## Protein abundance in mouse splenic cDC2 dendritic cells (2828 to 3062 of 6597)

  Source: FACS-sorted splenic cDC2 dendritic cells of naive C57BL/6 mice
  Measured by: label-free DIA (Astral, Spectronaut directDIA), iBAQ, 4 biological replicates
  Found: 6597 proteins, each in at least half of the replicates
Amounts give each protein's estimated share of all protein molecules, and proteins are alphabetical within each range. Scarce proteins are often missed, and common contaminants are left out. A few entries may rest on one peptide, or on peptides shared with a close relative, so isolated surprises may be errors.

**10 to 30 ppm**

| symbol | protein id | protein name |
| --- | --- | --- |
| Aaas | P58742 | Aladin |
| Abcb7 | Q61102 | Iron-sulfur clusters transporter ABCB7, mitochondrial |
| Abhd14b | Q8VCR7 | Putative protein-lysine deacylase ABHD14B |
| Abi2 | P62484 | Abl interactor 2 |
| Abraxas1 | Q8BPZ8 | BRCA1-A complex subunit Abraxas 1 |
| Agpat1 | O35083 | 1-acyl-sn-glycerol-3-phosphate acyltransferase alpha |
| Alcam | Q61490 | CD166 antigen |
| Alox5 | P48999 | Polyunsaturated fatty acid 5-lipoxygenase |
| Ammecr1l | Q8JZZ6 | AMMECR1-like protein |
| Ap1s3 | Q7TN05 | AP-1 complex subunit sigma-3 |
| Arid1b | E9Q4N7 | AT-rich interactive domain-containing protein 1B |
| Arl6ip6 | Q8BH07 | ADP-ribosylation factor-like protein 6-interacting protein 6 |
| Armt1 | A6H630 | Damage-control phosphatase ARMT1 |
| Atad2b | E9Q166 | E9ATPase family, AAA domain containing 2B |
| Atp2b1 | G5E829 | Plasma membrane calcium-transporting ATPase 1 |
| Atrx | Q61687 | Transcriptional regulator ATRX |
| Bcl2l13 | P59017 | Bcl-2-like protein 13 |
| Cd1d1 | P11609 | Antigen-presenting glycoprotein CD1d1 |
| Cdc16 | Q8R349 | Cell division cycle protein 16 homolog |
| Cdc34 | Q8CFI2 | Ubiquitin-conjugating enzyme E2 R1 |
| Chrac1 | Q9JKP8 | Chromatin accessibility complex protein 1 |
| Ciapin1 | Q8WTY4 | Anamorsin |
| Ckmt1 | P30275 | Creatine kinase U-type, mitochondrial |
| Clec2d | Q91V08 | C-type lectin domain family 2 member D |
| Col6a1 | Q04857 | Collagen alpha-1(VI) chain |
| Col6a2 | Q02788 | Collagen alpha-2(VI) chain |
| Commd1 | Q8K4M5 | COMM domain-containing protein 1 |
| Commd5 | Q8R395 | COMM domain-containing protein 5 |
| Commd7 | Q8BG94 | COMM domain-containing protein 7 |
| Coq6 | Q8R1S0 | Ubiquinone biosynthesis monooxygenase COQ6, mitochondrial |
| Coq9 | Q8K1Z0 | Ubiquinone biosynthesis protein COQ9, mitochondrial |
| Crot | Q9DC50 | Peroxisomal carnitine O-octanoyltransferase |
| Ctdspl2 | Q8BG15 | CTD small phosphatase-like protein 2 |
| Cttn | Q60598 | Src substrate cortactin |
| Cul2 | Q9D4H8 | Cullin-2 |
| Cwc27 | Q3TKY6 | Spliceosome-associated protein CWC27 homolog |
| Cyb561a3 | Q6P1H1 | Lysosomal membrane ascorbate-dependent ferrireductase CYB561A3 |
| Dapp1 | Q9QXT1 | Dual adapter for phosphotyrosine and 3-phosphotyrosine and 3-phosphoinositide |
| Dcaf13 | Q6PAC3 | DDB1- and CUL4-associated factor 13 |
| Dcp1a | Q91YD3 | mRNA-decapping enzyme 1A |
| Dcun1d5 | Q9CXV9 | DCN1-like protein 5 |
| Ddx41 | Q91VN6 | Probable ATP-dependent RNA helicase DDX41 |
| Ddx50 | Q99MJ9 | ATP-dependent RNA helicase DDX50 |
| Dennd10 | Q9D8N2 | DENN domain-containing protein 10 |
| Derl2 | Q8BNI4 | Derlin-2 |
| Dhx58 | Q99J87 | ATP-dependent RNA helicase DHX58 |
| Dock5 | B2RY04 | Dedicator of cytokinesis protein 5 |
| Dync1li2 | Q6PDL0 | Cytoplasmic dynein 1 light intermediate chain 2 |
| Eea1 | Q8BL66 | Early endosome antigen 1 |
| Eef1a2 | P62631 | Elongation factor 1-alpha 2 |
| Elmo2 | Q8BHL5 | Engulfment and cell motility protein 2 |
| Emc8 | O70378 | ER membrane protein complex subunit 8 |
| Exoc1 | Q8R3S6 | Exocyst complex component 1 |
| Exoc5 | Q3TPX4 | Exocyst complex component 5 |
| Exoc8 | Q6PGF7 | Exocyst complex component 8 |
| Faim | Q9WUD8 | Fas apoptotic inhibitory molecule 1 |
| Fam76b | Q80XP8 | Protein FAM76B |
| Fes | P16879 | Tyrosine-protein kinase Fes/Fps |
| Fhip2a | Q8CDM8 | FHF complex subunit HOOK interacting protein 2A |
| Flnb | Q80X90 | Filamin-B |
| Galns | Q571E4 | N-acetylgalactosamine-6-sulfatase |
| Ganc | Q8BVW0 | Neutral alpha-glucosidase C |
| Gbe1 | Q9D6Y9 | 1,4-alpha-glucan-branching enzyme |
| Gbp7 | Q91Z40 | Guanylate-binding protein 7 |
| Gfm1 | Q8K0D5 | Elongation factor G, mitochondrial |
| Glipr2 | Q9CYL5 | Golgi-associated plant pathogenesis-related protein 1 |
| Glmp | Q9JHJ3 | Glycosylated lysosomal membrane protein |
| Gnaq | P21279 | Guanine nucleotide-binding protein G(q) subunit alpha |
| Gnl2 | Q99LH1 | Nucleolar GTP-binding protein 2 |
| Golph3 | Q9CRA5 | Golgi phosphoprotein 3 |
| Golph3l | Q8R088 | Golgi phosphoprotein 3-like |
| Gphn | Q8BUV3 | Gephyrin |
| Gpkow | Q56A08 | G-patch domain and KOW motifs-containing protein |
| Grwd1 | Q810D6 | Glutamate-rich WD repeat-containing protein 1 |
| Gsk3a | Q2NL51 | Glycogen synthase kinase-3 alpha |
| Hal | P35492 | Histidine ammonia-lyase |
| Hax1 | O35387 | HCLS1-associated protein X-1 |
| Hectd3 | Q3U487 | E3 ubiquitin-protein ligase HECTD3 |
| Hook3 | Q8BUK6 | Protein Hook homolog 3 |
| Hps1 | O08983 | BLOC-3 complex member HPS1 |
| Huwe1 | Q7TMY8 | E3 ubiquitin-protein ligase HUWE1 |
| Ifi35 | Q9D8C4 | Interferon-induced 35 kDa protein homolog |
| Inpp5k | Q8C5L6 | Inositol polyphosphate 5-phosphatase K |
| IntS13 | Q8QZV7 | Integrator complex subunit 13 |
| Ints4 | Q8CIM8 | Integrator complex subunit 4 |
| Irag2 | Q60664 | Inositol 1,4,5-triphosphate receptor associated 2 |
| Itgb5 | O70309 | Integrin beta-5 |
| Klc4 | Q9DBS5 | Kinesin light chain 4 |
| Klf13 | Q9JJZ6 | Krueppel-like factor 13 |
| Lamtor2 | Q9JHS3 | Ragulator complex protein LAMTOR2 |
| Larp4b | Q6A0A2 | La-related protein 4B |
| Lcmt1 | A2RTH5 | A2Leucine carboxyl methyltransferase 1 |
| Lhpp | Q9D7I5 | Phospholysine phosphohistidine inorganic pyrophosphate phosphatase |
| Limd1 | Q9QXD8 | LIM domain-containing protein 1 |
| Lpcat3 | Q91V01 | Lysophospholipid acyltransferase 5 |
| Lpp | Q8BFW7 | Lipoma-preferred partner homolog |
| Lrch3 | Q8BVU0 | DISP complex protein LRCH3 |
| Ly6d | P35459 | Lymphocyte antigen 6D |
| Lysmd2 | Q9D7V2 | LysM and putative peptidoglycan-binding domain-containing protein 2 |
| Macf1 | Q9QXZ0 | Microtubule-actin cross-linking factor 1, isoforms 1/2/3/4 |
| Macrod1 | Q922B1 | ADP-ribose glycohydrolase MACROD1 |
| Mad1l1 | Q9WTX8 | Mitotic spindle assembly checkpoint protein MAD1 |
| Mavs | Q8VCF0 | Mitochondrial antiviral-signaling protein |
| Mcat | Q8R3F5 | Malonyl-CoA-acyl carrier protein transacylase, mitochondrial |
| Mcu | Q3UMR5 | Calcium uniporter protein, mitochondrial |
| Mef2d | Q63943 | Myocyte-specific enhancer factor 2D |
| Mettl3 | Q8C3P7 | N(6)-adenosine-methyltransferase catalytic subunit METTL3 |
| Mgat2 | Q921V5 | Alpha-1,6-mannosyl-glycoprotein 2-beta-N-acetylglucosaminyltransferase |
| Mmut | P16332 | Methylmalonyl-CoA mutase, mitochondrial |
| Mpi | Q924M7 | Mannose-6-phosphate isomerase |
| Mrpl16 | Q99N93 | Large ribosomal subunit protein uL16m |
| Mrpl20 | Q9CQL4 | Large ribosomal subunit protein bL20m |
| Mrpl21 | Q9D1N9 | Large ribosomal subunit protein bL21m |
| Mrpl28 | Q9D1B9 | Large ribosomal subunit protein bL28m |
| Mrpl33 | Q9CQP0 | Large ribosomal subunit protein bL33m |
| Mrpl40 | Q9Z2Q5 | Large ribosomal subunit protein mL40 |
| Mrpl45 | Q9D0Q7 | Large ribosomal subunit protein mL45 |
| Mrpl46 | Q9EQI8 | Large ribosomal subunit protein mL46 |
| Mrps22 | Q9CXW2 | Small ribosomal subunit protein mS22 |
| Mrps33 | Q9D2R8 | Small ribosomal subunit protein mS33 |
| Mrps34 | Q9JIK9 | Small ribosomal subunit protein mS34 |
| Mrps7 | Q80X85 | Small ribosomal subunit protein uS7m |
| Myof | Q69ZN7 | Myoferlin |
| Naa16 | Q9DBB4 | N-alpha-acetyltransferase 16, NatA auxiliary subunit |
| Ncapg | E9PWG6 | E9Non-SMC condensin I complex, subunit G |
| Nol12 | Q8BG17 | Nucleolar protein 12 |
| Nrbf2 | Q8VCQ3 | Nuclear receptor-binding factor 2 |
| Odr4 | Q4PJX1 | Protein odr-4 homolog |
| Osbpl8 | B9EJ86 | Oxysterol-binding protein-related protein 8 |
| Oxa1l | Q8BGA9 | Mitochondrial inner membrane protein OXA1L |
| Parp14 | Q2EMV9 | Protein mono-ADP-ribosyltransferase PARP14 |
| Paxbp1 | P58501 | PAX3- and PAX7-binding protein 1 |
| Pclaf | Q9CQX4 | PCNA-associated factor |
| Pdxp | P60487 | Chronophin |
| Pelp1 | Q9DBD5 | Proline-, glutamic acid- and leucine-rich protein 1 |
| Pex11b | Q9Z210 | Peroxisomal membrane protein 11B |
| Pggt1b | Q8BUY9 | Geranylgeranyl transferase type-1 subunit beta |
| Pip4p1 | Q3TWL2 | Type 1 phosphatidylinositol 4,5-bisphosphate 4-phosphatase |
| Pkp1 | P97350 | Plakophilin-1 |
| Plcb2 | A3KGF7 | 1-phosphatidylinositol 4,5-bisphosphate phosphodiesterase beta-2 |
| Pls3 | Q99K51 | Plastin-3 |
| Pola1 | P33609 | DNA polymerase alpha catalytic subunit |
| Pola2 | P33611 | DNA polymerase alpha subunit B |
| Polr1c | P52432 | DNA-directed RNA polymerases I and III subunit RPAC1 |
| Polr1f | Q78WZ7 | DNA-directed RNA polymerase I subunit RPA43 |
| Ppp2r5e | Q61151 | Serine/threonine-protein phosphatase 2A 56 kDa regulatory subunit epsilon isoform |
| Ppt2 | O35448 | Lysosomal thioesterase PPT2 |
| Prim1 | P20664 | DNA primase small subunit |
| Prim2 | P33610 | DNA primase large subunit |
| Pstpip2 | Q99M15 | Proline-serine-threonine phosphatase-interacting protein 2 |
| Ptges2 | Q8BWM0 | Prostaglandin E synthase 2 |
| Ptprj | Q64455 | Receptor-type tyrosine-protein phosphatase eta |
| Pttg1ip | Q8R143 | Pituitary tumor-transforming gene 1 protein-interacting protein |
| Q3UE31 | Q3UE31 | Uncharacterized protein KIAA0930 homolog |
| Rab24 | P35290 | Ras-related protein Rab-24 |
| Rab27b | Q99P58 | Ras-related protein Rab-27B |
| Rab3gap1 | Q80UJ7 | Rab3 GTPase-activating protein catalytic subunit |
| Rab3gap2 | Q8BMG7 | Rab3 GTPase-activating protein non-catalytic subunit |
| Rbm34 | Q8C5L7 | RNA-binding protein 34 |
| Rbm7 | Q9CQT2 | RNA-binding protein 7 |
| Rcl1 | Q9JJT0 | RNA 3'-terminal phosphate cyclase-like protein |
| Rcn3 | Q8BH97 | Reticulocalbin-3 |
| Renbp | P82343 | N-acylglucosamine 2-epimerase |
| Ripor2 | Q80U16 | Rho family-interacting cell polarization regulator 2 |
| Rnf40 | Q3U319 | E3 ubiquitin-protein ligase BRE1B |
| rp9 | P97762 | Retinitis pigmentosa 9 protein homolog |
| Rpp25l | Q99JH1 | Ribonuclease P protein subunit p25-like protein |
| Saal1 | Q9D2C2 | Protein SAAL1 |
| Sars2 | Q9JJL8 | Serine--tRNA ligase, mitochondrial |
| Sco1 | Q5SUC9 | Protein SCO1 homolog, mitochondrial |
| Scrn2 | Q8VCA8 | Secernin-2 |
| Scyl2 | Q8CFE4 | SCY1-like protein 2 |
| Slc25a35 | Q5SWT3 | Solute carrier family 25 member 35 |
| Smarcd1 | Q61466 | SWI/SNF-related matrix-associated actin-dependent regulator of chromatin subfamily D member 1 |
| Snip1 | Q8BIZ6 | Smad nuclear-interacting protein 1 |
| Snx15 | Q91WE1 | Sorting nexin-15 |
| Snx17 | Q8BVL3 | Sorting nexin-17 |
| Sptlc1 | O35704 | Serine palmitoyltransferase 1 |
| Srbd1 | Q497V5 | S1 RNA-binding domain-containing protein 1 |
| Srd5a3 | Q9WUP4 | Polyprenal reductase |
| Srek1 | Q8BZX4 | Splicing regulatory glutamine/lysine-rich protein 1 |
| Srpk1 | O70551 | SRSF protein kinase 1 |
| Stag1 | Q9D3E6 | Cohesin subunit SA-1 |
| Stam2 | O88811 | Signal transducing adapter molecule 2 |
| Strn3 | Q9ERG2 | Striatin-3 |
| Stx4 | P70452 | Syntaxin-4 |
| Stx6 | Q9JKK1 | Syntaxin-6 |
| Suds3 | Q8BR65 | Sin3 histone deacetylase corepressor complex component SDS3 |
| Sugp1 | Q8CH02 | SURP and G-patch domain-containing protein 1 |
| Supv3l1 | Q80YD1 | ATP-dependent RNA helicase SUPV3L1, mitochondrial |
| Synj1 | Q8CHC4 | Synaptojanin-1 |
| Tab1 | Q8CF89 | TGF-beta-activated kinase 1 and MAP3K7-binding protein 1 |
| Tacc1 | Q6Y685 | Transforming acidic coiled-coil-containing protein 1 |
| Taf9b | Q6NZA9 | Transcription initiation factor TFIID subunit 9B |
| Tars2 | Q3UQ84 | Threonine--tRNA ligase, mitochondrial |
| Tbcd | Q8BYA0 | Tubulin-specific chaperone D |
| Tbxas1 | P36423 | Thromboxane-A synthase |
| Terf2ip | Q91VL8 | Telomeric repeat-binding factor 2-interacting protein 1 |
| Tifab | Q8JZM6 | TRAF-interacting protein with FHA domain-containing protein B |
| Tmed3 | Q78IS1 | Transmembrane emp24 domain-containing protein 3 |
| Tmem11 | Q8BK08 | Transmembrane protein 11, mitochondrial |
| Tmem14c | Q9CQN6 | Transmembrane protein 14C |
| Tmppe | D3Z286 | D3Transmembrane protein with metallophosphoesterase domain |
| Tmsb10 | Q6ZWY8 | Thymosin beta-10 |
| Tollip | Q9QZ06 | Toll-interacting protein |
| Tor1a | Q9ER39 | Torsin-1A |
| Trappc12 | Q8K2L8 | Trafficking protein particle complex subunit 12 |
| Trim14 | Q8BVW3 | Tripartite motif-containing protein 14 |
| Trim34a | Q99PP6 | E3 ubiquitin-protein ligase TRIM34A |
| Trip13 | Q3UA06 | Pachytene checkpoint protein 2 homolog |
| Trmt5 | Q9D0C4 | tRNA (guanine(37)-N(1))-methyltransferase |
| Trpv2 | Q9WTR1 | Transient receptor potential cation channel subfamily V member 2 |
| Tubgcp3 | P58854 | Gamma-tubulin complex component 3 |
| Ube2f | Q9CY34 | NEDD8-conjugating enzyme UBE2F |
| Ube2g1 | P62254 | Ubiquitin-conjugating enzyme E2 G1 |
| Unc119 | Q9Z2R6 | Protein unc-119 homolog A |
| Uprt | B1AVZ0 | Uracil phosphoribosyltransferase homolog |
| Urod | P70697 | Uroporphyrinogen decarboxylase |
| Usp47 | Q8BY87 | Ubiquitin carboxyl-terminal hydrolase 47 |
| Utp14a | Q640M1 | U3 small nucleolar RNA-associated protein 14 homolog A |
| Utp18 | Q5SSI6 | U3 small nucleolar RNA-associated protein 18 homolog |
| Vipas39 | Q8BGQ1 | Spermatogenesis-defective protein 39 homolog |
| Vkorc1l1 | Q6TEK5 | Vitamin K epoxide reductase complex subunit 1-like protein 1 |
| Vps41 | Q5KU39 | Vacuolar protein sorting-associated protein 41 homolog |
| Wapl | Q65Z40 | Wings apart-like protein homolog |
| Washc2 | Q6PGL7 | WASH complex subunit 2 |
| Washc5 | Q8C2E7 | WASH complex subunit 5 |
| Wdr46 | Q9Z0H1 | WD repeat-containing protein 46 |
| Wdr91 | Q7TMQ7 | WD repeat-containing protein 91 |
| Xrcc5 | P27641 | X-ray repair cross-complementing protein 5 |
| Yju2 | Q9D6J3 | Splicing factor YJU2 |
| Zap70 | P43404 | Tyrosine-protein kinase ZAP-70 |
| Zcchc10 | Q9CX48 | Zinc finger CCHC domain-containing protein 10 |
| Zfp41 | Q02526 | Zinc finger protein 41 |
| Znf740 | Q6NZQ6 | Zinc finger protein 740 |